# fas2 – Fatty acid synthase subunit alpha in Schizosaccharomyces pombe

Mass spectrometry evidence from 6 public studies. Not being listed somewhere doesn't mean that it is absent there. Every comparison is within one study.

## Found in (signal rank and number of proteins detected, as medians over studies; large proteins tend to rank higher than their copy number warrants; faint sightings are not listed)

• cultured cells [no. 44 of 1800 (4 studies, 12 to 72)]

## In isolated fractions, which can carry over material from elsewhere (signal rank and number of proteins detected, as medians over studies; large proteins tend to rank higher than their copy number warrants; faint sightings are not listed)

• cultured cells, culture medium [no. 610 of 2800 (1 study)]

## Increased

• culture medium of Schizosaccharomyces pombe cells grown in defined synthetic medium for 12 h; phosphate starvation for 12 h vs phosphate-replete medium: 1.5x (n=3)

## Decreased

• Schizosaccharomyces pombe whole-cell lysates; phosphate-free medium for 24 h vs before starvation: 1.5x